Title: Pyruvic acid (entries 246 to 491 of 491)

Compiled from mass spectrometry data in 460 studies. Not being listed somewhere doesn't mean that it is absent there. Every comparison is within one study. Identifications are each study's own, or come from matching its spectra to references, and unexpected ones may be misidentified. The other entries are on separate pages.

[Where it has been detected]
liver macrophages (Mus musculus)	1 study
dorsal root ganglion (Mus musculus)	1 study
cultured kidney cells (Mus musculus)	1 study
fetal brain (Mus musculus)	1 study
fetal heart (Mus musculus)	1 study
fetal liver (Mus musculus)	1 study
placenta (Mus musculus)	1 study
colon contents (Mus musculus)	1 study
HY19636 cells (Mus musculus)	1 study
MEL cells (Mus musculus)	1 study
small intestine (Mus musculus)	1 study
colon mucosa (Mus musculus)	1 study
extraocular muscle (Mus musculus)	1 study
CAR-T cells (Mus musculus)	1 study
CD8 CAR-T cells (Mus musculus)	1 study
bladder (Mus musculus)	1 study
thymus (Mus musculus)	1 study
tongue (Mus musculus)	1 study
feces (Mus musculus with Limosilactobacillus reuteri)	1 study
bronchoalveolar lavage fluid (Mus musculus)	1 study
bone marrow-derived macrophages (Mus musculus with Escherichia coli)	1 study
extensor digitorum longus muscle (Mus musculus)	1 study
lung tumor-derived cell lines (Mus musculus)	1 study
brown adipose tissue (Mus musculus)	1 study
MPNST cell lines (Mus musculus)	1 study
natural killer cells (Mus musculus)	1 study
astrocytes (Mus musculus)	1 study
bone marrow-derived macrophages (Mus musculus with Mycobacterium tuberculosis)	1 study
small cell lung cancer cells (Mus musculus)	1 study
T cells (Mus musculus)	1 study
CD8+ T cells (Mus musculus)	1 study
cultured cells (Mycobacterium tuberculosis)	1 study
leaf (Nicotiana tabacum)	1 study
leaf (Nicotiana tabacum with Cucumber mosaic virus)	1 study
leaf (Ocimum basilicum)	1 study
skeletal muscle (Oryctolagus cuniculus)	1 study
whole plant (Oryza sativa)	1 study
endothelial cells (Ovis aries)	1 study
rumen fluid (Ovis aries)	1 study
leaf (Panicum maximum)	1 study
fruit (Phoenix dactylifera)	1 study
cultured cells (Plasmodium falciparum)	1 study
leaf (Populus tremula x Populus tremuloides)	1 study
edible part (Prunus persica)	1 study
acorn (Quercus ilex)	1 study
leaf (Quercus ilex)	1 study
root (Quercus ilex)	1 study
brain (Rattus norvegicus)	1 study
amniotic fluid (Rattus norvegicus)	1 study
gastrocnemius muscle (Rattus norvegicus)	1 study
kidney (Rattus norvegicus)	1 study
lung (Rattus norvegicus)	1 study
brown adipose tissue (Rattus norvegicus)	1 study
white adipose tissue (Rattus norvegicus)	1 study
urine (Rattus norvegicus)	1 study
cerebrospinal fluid (Rattus norvegicus)	1 study
blood serum (Rattus norvegicus)	1 study
cerebral cortex (Rattus norvegicus)	1 study
right atrium (Rattus norvegicus)	1 study
bone mesenchymal stem cells (Rattus norvegicus)	1 study
cultured cells (Salmonella enterica subsp. enterica serovar Typhimurium)	1 study
adult female worms (Schistosoma mansoni)	1 study
edible part (Solanum lycopersicum)	1 study
blood plasma (Sorex araneus)	1 study
feces (Sus scrofa)	1 study
feces (Sus scrofa with Escherichia coli)	1 study
blood plasma (Sus scrofa)	1 study
blood plasma (Tamiasciurus hudsonicus)	1 study
cultured cells (Toxoplasma gondii)	1 study
tachyzoites (Toxoplasma gondii)	1 study
cultured cells (Trypanosoma brucei brucei)	1 study
seed (Vigna unguiculata)	1 study
tadpole (Xenopus tropicalis)	1 study
tail (Xenopus tropicalis)	1 study
whole tadpole (Xenopus tropicalis)	1 study
leaf (Zea mays with Cochliobolus heterostrophus)	1 study
shoot (Zea mays)	1 study
small intestine contents (microbial community with Mus musculus)	1 study
feces (microbial community with Canis lupus familiaris)	1 study
feces (microbial community with Mus musculus)	1 study
cultured cells (microbial community)	1 study
lake water column (microbial community)	1 study

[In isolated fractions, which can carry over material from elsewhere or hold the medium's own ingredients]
cultured cells, culture medium (Escherichia coli)	2 studies
culture medium (Homo sapiens)	2 studies
HL-1 cells, culture medium (Mus musculus)	2 studies
culture medium (Mus musculus)	2 studies
leaf, apoplastic fluid (Arabidopsis thaliana)	1 study
oral keratinocytes, culture medium (Homo sapiens)	1 study
breast milk, fat fraction (Homo sapiens)	1 study
breast milk, skim fraction (Homo sapiens)	1 study
cardiac fibroblasts, culture medium (Homo sapiens)	1 study
BT-474 cells, culture medium (Homo sapiens)	1 study
CAR-T cells, culture medium (Homo sapiens)	1 study
erythrocyte culture medium, culture medium (Homo sapiens)	1 study
erythrocyte culture medium, culture medium (Homo sapiens with Babesia divergens)	1 study
lymphoblastoid cell lines, culture medium (Homo sapiens)	1 study
C2C12 myotubes, culture medium (Mus musculus)	1 study
mesenchymal stem cells, cytosol (Mus musculus)	1 study
mesenchymal stem cells, mitochondria (Mus musculus)	1 study
cultured cells, culture medium (Streptococcus mutans)	1 study
reactor water, culture medium (microbial community)	1 study

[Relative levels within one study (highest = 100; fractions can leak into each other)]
Canis lupus familiaris: ileum 100, rectum 37, colon 20, duodenum 11

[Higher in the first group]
mouse 3T3-L1 cells; MDI differentiation day 2 vs undifferentiated: 2.8-fold (n=3)
mouse 3T3-L1 cells; MDI differentiation day 4 vs undifferentiated: 4.4-fold (n=3)
mouse 3T3-L1 cells; MDI differentiation day 8 vs undifferentiated: 2-fold (n=3)
mouse 3T3-L1 cells; day 7 of differentiation vs day 0, control siRNA: 5.5-fold (n=3)
mouse 3T3-L1 cells; dimethyl-α-KG vs none, Idh3b siRNA, day 7 of differentiation: 2-fold (n=3)
human 786-M2A clear cell renal carcinoma metastatic cells cultured in Plasmax with 2.5% FBS vs human HK2 renal proximal tubule epithelial cells cultured in Plasmax with 2.5% FBS; 786-M2A ccRCC cells vs HK2 renal epithelial cells: 1.7-fold (n=12)
human 8988T pancreatic cancer cells; 1 mM dimethyl-alpha-ketoglutarate vs vehicle (methyl acetate): 1.8-fold (n=3)
bovine aortic endothelial cells; glutamine and glucose deprivation vs complete medium, 8 h: 14-fold (n=3)
dried blood spots of healthy adult women; after exhaustive exercise vs at rest: 3.1-fold (n=55)
dried blood spots of healthy adult men; after exhaustive exercise vs at rest: 3.9-fold (n=66)
blood plasma of fasting northern elephant seals; 120 min vs 0 min of insulin infusion, late fasting: 4.6-fold (n=5)
blood plasma of lactating Holstein cows given a triglyceride infusion and fasted for 16 h; LPS vs saline, 8 h after administration: 2.4-fold (n=5)
blood plasma of adult intensive care unit patients; septic shock with gram-negative bloodstream infection vs ICU controls: 3.5-fold (n=21)
pulmonary artery plasma from adults with connective tissue disease and suspected or confirmed pulmonary arterial hypertension; peak exercise vs rest: 2.3-fold (n=61)
pulmonary artery plasma from adults with connective tissue disease and suspected or confirmed pulmonary arterial hypertension; recovery vs rest: 2.8-fold (n=61)
radial artery plasma from adults with connective tissue disease and suspected or confirmed pulmonary arterial hypertension; peak exercise vs rest: 2.2-fold (n=55)
radial artery plasma from adults with connective tissue disease and suspected or confirmed pulmonary arterial hypertension; recovery vs rest: 2.7-fold (n=55)
blood plasma of untrained adult men in the sprint-interval exercise arm; immediately after sprint-interval exercise vs before exercise: 2.5-fold (n=10)
plasma of adult rhesus macaques; 30% caloric restriction vs ad libitum diet, SIV infected after 11 months of antiretroviral therapy: 1.7-fold (n=6)
serum of adult male mice; CSF1-Fc vs saline, both fasted 24 h: 1.8-fold (n=4)
serum of human adults; sepsis-induced indirect ARDS vs non-ARDS controls: 2.2-fold (n=30)
bone marrow-derived macrophages from mice, cultured with L929-conditioned medium; LPS priming and ATP stimulation vs untreated: 4.8-fold (n=4)
human BT-474 breast cancer cells (intracellular metabolites); 1 uM Fasnall vs untreated: 2.3-fold (n=3)
human BT-474 breast cancer cells (intracellular metabolites); 5 uM Fasnall vs untreated: 3.1-fold (n=3)
CD4+ T cells isolated from spleens of Fbxo7 LacZ mice and activated in culture with anti-CD3 and anti-CD28; Fbxo7 LacZ/LacZ mutant vs wild type, both activated for 48 h: 1.8-fold (n=6)
cecal contents of gnotobiotic Swiss Webster mice colonized with B. thetaiotaomicron, C. sporogenes and E. coli; wild-type C. difficile R20291 infection vs uninfected: 2-fold (n=4)
cecal contents of gnotobiotic Swiss Webster mice colonized with B. thetaiotaomicron, C. sporogenes and E. coli; wild-type vs toxin-deficient C. difficile R20291 infection: 1.9-fold (n=5)
caecal contents of adult male conventional C57BL/6J mice; restraint stress (collected 45 min later) vs naive: 2.9-fold (n=7)
cecum of male C57BL/6J mice; high-fat high-sucrose (western) diet vs chow diet: 5.9-fold (n=3)
fresh cerebrospinal fluid of CD-1 mice vs fresh cerebrospinal fluid of adult CD-1 mice; embryonic (E14.5) CSF vs adult male CSF, both fresh: 7.5-fold (n=4)
cerebrospinal fluid of HIV-negative adults undergoing lumbar puncture for suspected meningitis; bacterial meningitis vs non-infectious controls: 2.8-fold (n=43)
Salmonella enterica cells grown in M9 minimal medium; ridA Rid2 Rid7 triple knockout vs wild type: 2.7-fold (n=6)
cultured bloodstream-form Trypanosoma brucei brucei strain 427 cells; MIPS15 (1 µM, 5 h) vs DMSO: 2-fold (n=4)
Saccharomyces cerevisiae cells grown in YPAD medium; rapamycin vs DMSO, wild-type: 2.1-fold (n=4)
Saccharomyces cerevisiae cells grown in YPAD medium; rapamycin vs DMSO, gem1 knockout: 1.9-fold (n=4)
co-culture of Lentilactobacillus kefiri and Lactobacillus kefiranofaciens cells grown in MRS medium; 37 °C vs 30 °C growth temperature: 2.4-fold (n=10)
Bacillus subtilis mneP mneS mutant cells grown in LB; 0.15 mM MnCl2 vs untreated: 6.5-fold (n=3)
culture supernatant of Pseudomonas aeruginosa CW41 in a hollow-fiber infection model; ceftolozane/tazobactam 4.5 g/day vs untreated, at 143 h: 7.8-fold (n=3)
Salmonella enterica cells grown in MOPS-glucose minimal medium; 400 µM H2O2 (30 min) vs untreated: 2.3-fold (n=5)
mouse Ift88-null kidney cells; Ift88 knockout vs Ift88 rescue: 1.8-fold (n=6)
culture medium conditioned by activated mouse OT-I CD8+ T cells vs cell culture medium without cells, incubated for 10 h; medium after 10 h of activated T cell culture vs blank medium at 10 h: 4.4-fold (n=3)
culture medium conditioned by activated mouse OT-I CD8+ T cells vs cell culture medium without cells, incubated for 30 h; medium after 30 h of activated T cell culture vs blank medium at 30 h: 7.3-fold (n=3)
culture medium conditioned by activated mouse OT-I CD8+ T cells vs cell culture medium without cells, incubated for 48 h; medium after 48 h of activated T cell culture vs blank medium at 48 h: 5.8-fold (n=3)
Tumor Interstitial Fluid Medium (TIFM) for culturing mouse pancreatic ductal adenocarcinoma cells; spent medium after 24 h with cells vs unspent medium, in TIFM: 1.7-fold (n=6)
luminal contents of the distal small intestine of C57BL/6 mice; amoxicillin vs vehicle: 2.2-fold (n=6)
culture supernatant of human A+ erythrocyte cultures; Babesia divergens infection vs uninfected: 12-fold (n=5)
feces of healthy adult domestic shorthair research cats; clindamycin with placebo (end of 21-day treatment) vs baseline: 3-fold (n=4)
feces of female C57BL/6J mice bearing subcutaneous tumors; high-cellulose purified diet with 8% inulin vs low-fiber purified diet, both with anti-PD-1: 1.8-fold (n=6)
human HEK293T cells with reconstituted ChREBP-MLX; GPD1 overexpression vs GFP: 9.7-fold (n=3)
human HOG oligodendroglioma cells expressing empty vector; BAY 2402234 vs DMSO, in empty-vector cells: 6.3-fold (n=8)
human HOG oligodendroglioma cells expressing IDH1 R132H; BAY 2402234 vs DMSO, in IDH1 R132H cells: 5.1-fold (n=8)
human HT1080 cells; ML162 (10 µM, 2 h) vs DMSO: 1.6-fold (n=3)
human HT1080 cells; ML210 (10 µM, 2 h) vs DMSO: 1.5-fold (n=3)
human HT1080 cells; RSL3 (10 µM, 2 h) vs DMSO: 1.5-fold (n=3)
J774A.1 mouse macrophage cells; 6Pgd knockdown vs empty vector control: 3.6-fold (n=5)
human K562 cells cultured in RPMI; 100 nM folic acid vs 2,000 nM folic acid (6 days): 1.7-fold (n=4)
human K562 cells; inosine vs vehicle, in 100 nM folic acid: 1.7-fold (n=3)
liver of adult male and female C57BL/6J mice; high-fat diet vs normal chow diet: 1.6-fold (n=39)
human MDS-L myelodysplastic syndrome cells; 100 nM OT82 vs untreated: 1.7-fold (n=4)
human OVCAR-5 cells; carboplatin-resistant vs parental: 7.3-fold (n=3)
quadriceps muscle of 6-month-old male DBA/2J-mdx mice; once-weekly prednisone vs vehicle: 2.3-fold (n=3)
human A+ erythrocyte cultures (pellets); Babesia divergens infection vs uninfected: 13-fold (n=4)
right ventricular free wall of adult male rats; monocrotaline with vehicle vs control: 5.5-fold (n=10)
seeds of cowpea (Vigna unguiculata); soaked 5 h vs control (unsoaked) seeds: 73000-fold (n=3)
seeds of Lens culinaris cv. Anicia; early imbibition at 25°C (12 h) vs dry seeds: 4.7-fold (n=3)
seeds of Lens culinaris cv. Anicia; early imbibition at 30°C (8 h) vs dry seeds: 6.1-fold (n=3)
human SGBS cells during adipogenic differentiation; day 3 vs day 0 of adipogenic differentiation: 2.9-fold (n=6)
human SGBS cells during adipogenic differentiation; day 9 vs day 0 of adipogenic differentiation: 1.6-fold (n=6)
human SGBS cells during adipogenic differentiation; day 12 vs day 0 of adipogenic differentiation: 1.9-fold (n=6)
human SGBS cells differentiated in culture into adipocytes; rosiglitazone vs untreated differentiation: 8.8-fold (n=4)
human SGBS cells differentiated in culture into adipocytes; 10 µM MINCH vs untreated: 2.2-fold (n=4)
human small airway epithelial cells in culture; hMPV 24 h vs hMPV 0 h: 1.7-fold (n=3)
spleen of male C57BL/6J mice; old vs young mice, both injected with PBS: 1.7-fold (n=4)
Gr1-positive tumor-associated myeloid cells isolated by magnetic beads from brain tumors of glioma-bearing mice; radiation plus nanoparticle therapy vs radiation alone: 2-fold (n=3)
urine of adult male Swiss Webster mice; five-member bacterial community vs germ-free: 7.9-fold (n=3)
urine of adult male Swiss Webster mice; six-member bacterial community vs germ-free: 3.8-fold (n=3)

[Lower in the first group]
mouse 3T3-L1 cells; Idh3b siRNA vs control siRNA, day 7 of differentiation: 6.5-fold (n=3)
unpaired adult female Schistosoma mansoni worms cultured in vitro; ascorbate vs no ascorbate (24 h): 2.3-fold (n=5)
human BIN-67 ovarian cancer cells; glucose deprivation (24 h) vs untreated: 2.5-fold (n=4)
human BIN-67 ovarian cancer cells; glutamine deprivation (24 h) vs untreated: 23-fold (n=4)
blood plasma of fasting northern elephant seals; 60 min vs 0 min after glucose tolerance test without GLP-1, late fasting: 7.1-fold (n=5)
blood plasma of male C57BL/6 mice; high-fat diet for 10 weeks vs chow diet, both in adult mice: 2.1-fold (n=10)
serum of 15-month-old male mice; 4 h fast vs fed, SIRT1 overexpression: 1.9-fold (n=7)
serum of mice; 8% hypoxia for 2 days vs normoxia: 2.1-fold (n=8)
serum of adult male mice; 24 h fasted vs fed, both saline-treated: 2.1-fold (n=4)
bone marrow-derived macrophages from mice; LPS + IFN-gamma (18 h) vs untreated, in wild-type cells: 2.4-fold (n=4)
bone marrow-derived macrophages from mice; LPS + IFN-gamma (18 h) vs untreated, in Hif1a knockout cells: 1.9-fold (n=4)
bone marrow-derived macrophages from mice; killed Listeria innocua (4 h) vs untreated: 1.8-fold (n=4)
Mycobacterium tuberculosis-infected bone marrow-derived macrophages from C57BL/6 mice; galactose vs glucose as the sole sugar (10 mM): 1.8-fold (n=3)
human BT-474 breast cancer cells; 5 uM TVB-2640 vs untreated: 2.1-fold (n=3)
human BT-474 breast cancer cells; 5 uM TVB-3166 vs untreated: 2.2-fold (n=3)
culture medium of human BT-474 breast cancer cells; 5 uM TVB-2640 vs untreated: 2.9-fold (n=3)
culture medium of human BT-474 breast cancer cells; 5 uM TVB-3166 vs untreated: 2.9-fold (n=3)
human BT-474 breast cancer cells; 1 mM dimethylmalonate vs untreated: 1.5-fold (n=3)
human BT-474 breast cancer cells; 5 mM dimethylmalonate vs untreated: 2.1-fold (n=3)
human BT-474 breast cancer cells; 20 µM rotenone vs untreated (24 h): 1.6-fold (n=3)
culture medium of human BT-474 breast cancer cells; 40 µM rotenone vs untreated (24 h): 2.4-fold (n=3)
culture medium of human BT-474 breast cancer cells; 40 µM Fasnall vs vehicle: 2.3-fold (n=3)
human BT-474 breast cancer cells; 200 nM GSK2194069 vs vehicle control: 2.2-fold (n=3)
human BT-474 breast cancer cells; 500 nM GSK2194069 vs vehicle control: 1.9-fold (n=3)
culture medium of human BT-474 breast cancer cells; 200 nM GSK2194069 vs vehicle control: 1.9-fold (n=3)
culture medium of human BT-474 breast cancer cells; 500 nM GSK2194069 vs vehicle control: 2-fold (n=3)
human CD8+ T cells cultured and transduced with lentivirus; PRODH2 overexpression vs empty vector control: 2.3-fold (n=5)
cecal content of cefoperazone-treated adult C57BL/6 mice; 30 h after C. difficile challenge vs before challenge: 12-fold (n=7)
cortex of mice; LPS vs baseline: 3.6-fold (n=4)
Salmonella Typhimurium ATCC 14028 cells grown in Luria-Bertani medium; LPM virulence-inducing medium (4 h) vs LB rich medium: 3.4-fold (n=3)
Salmonella Typhimurium ATCC 14028 cells grown in Luria-Bertani medium; LPM virulence-inducing medium (20 h) vs LB rich medium: 9.8-fold (n=3)
cells of Staphylococcus aureus hVISA strain MM66; VISA mutant 2 vs parent strain MM66: 1.7-fold (n=3)
cells of Staphylococcus aureus hVISA strain MM66; VISA mutant 3 vs parent strain MM66: 3.4-fold (n=3)
Vibrio cholerae cells grown in LB medium; vcdRP expression plasmid vs empty plasmid in vcdRP deletion, exponential phase: 20-fold (n=3)
Saccharomyces cerevisiae cells grown in SD medium with leucine; concanamycin A vs DMSO, vps27 knockout: 2.1-fold (n=4)
Saccharomyces cerevisiae cells grown in synthetic complete medium; histone H3 H113N mutant vs wild type: 1.7-fold (n=5)
Saccharomyces cerevisiae cells grown in synthetic complete medium; GSH1 deletion vs wild type: 2.1-fold (n=5)
Saccharomyces cerevisiae BY4743 cells; raffinose shift (about 8 h) vs glucose, wild type with empty vector: 2.3-fold (n=3)
Bacillus subtilis CU1065 cells grown in LB; 0.15 mM MnCl2 for 60 min vs untreated, sodA deletion: 8.5-fold (n=3)
Bacillus subtilis CU1065 cells grown in LB; 0.15 mM MnCl2 for 60 min vs untreated, yqgC sodA deletion: 4.3-fold (n=3)
feces of mice; iron dextran infusion vs saline infusion: 1.7-fold (n=27)
stool of mice; 8 Gy irradiation vs not irradiated, both after iron dextran infusion: 2-fold (n=5)
feces of infants and young children; age 24 months vs birth: 8.3-fold (n=40)
human feces; colorectal adenoma vs healthy controls: 1.5-fold (n=30)
hippocampus of microwave-fixed adult mice; streptozotocin-induced type 1 diabetes vs vehicle: 1.9-fold (n=8)
hippocampus of mice; LPS vs baseline: 3.8-fold (n=4)
Plasmodium falciparum 3D7-infected human red blood cells in culture; atovaquone (10 nM, 2.5 h) vs untreated: 1.7-fold (n=11)
MACS-purified trophozoite-stage Plasmodium falciparum-infected red blood cells from culture; atovaquone (10x IC50, 2.5 h) vs untreated: 2.1-fold (n=3)
MACS-purified trophozoite-stage Plasmodium falciparum-infected red blood cells from culture; RYL-552 (10x IC50, 2.5 h) vs untreated: 1.5-fold (n=3)
human K562 cells; 100 nM vs 2,000 nM folic acid, vehicle: 1.7-fold (n=3)
human K562 cells; 100 nM vs 2000 nM folic acid for 6 days, both with vehicle: 1.6-fold (n=4)
kidney of adult mice; cecal ligation and puncture sepsis (24 h) vs sham, both given 12C-serine: 2-fold (n=4)
Fh1 floxed mouse kidney epithelial cells expressing Cas9; Fh1 knockout vs Fh1 floxed, both with Cas9 only: 1.8-fold (n=3)
human Kuramochi ovarian cancer cells, drug-naive parental; olaparib (320 uM, 24 h) vs untreated: 2.3-fold (n=3)
liver of male ZDF rats; 17 weeks (vehicle, 6 weeks) vs 11 weeks baseline: 1.5-fold (n=8)
liver of adult mice with AAV-mediated hepatocyte Cox10 deletion or floxed controls; Cox10 knockout vs Cox10 floxed control: 2.1-fold (n=5)
liver of adult male C57BL/6 mice; daytime feeding vs night feeding, collected at ZT11: 2.5-fold (n=3)
mouse erythroleukemia (MEL) cells in culture; 100 nM folic acid for 4 days vs 2,000 nM folic acid: 1.6-fold (n=4)
mouse erythroleukemia (MEL) cells in culture; 100 nM folic acid for 6 days vs 2,000 nM folic acid: 2.2-fold (n=3)
mouse erythroleukemia (MEL) cells in culture; 100 nM folic acid for 8 days vs 2,000 nM folic acid: 2.5-fold (n=3)
right ventricular free wall of adult male rats; SC144 vs vehicle, both in monocrotaline rats: 5.3-fold (n=10)
human SGBS cells differentiated into adipocytes in culture (intracellular extracts); DINCH vs no plasticizer, both with GW9662: 1.6-fold (n=4)
shoots of Arabidopsis thaliana accession Col-0; nitrogen deficiency vs nitrogen sufficient, both well watered: 1.6-fold (n=6)
spleen of aged C57BL/6 mice; Berkeley sickle cell disease model vs wild type: 1.8-fold (n=8)
spleen of aged C57BL/6 mice; HbbTh3/+ beta-thalassemia model vs wild type: 1.6-fold (n=9)
uterine fluid of Holstein dairy cows; cows with metritis vs matched cows without metritis, on the day of metritis diagnosis: 1.6-fold (n=52)

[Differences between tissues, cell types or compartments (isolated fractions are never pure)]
intestinal contents of healthy adult dogs; ileum vs duodenum: 6.2-fold higher (n=6)
Mus musculus; tumor interstitial fluid vs plasma: 4-fold lower (n=14)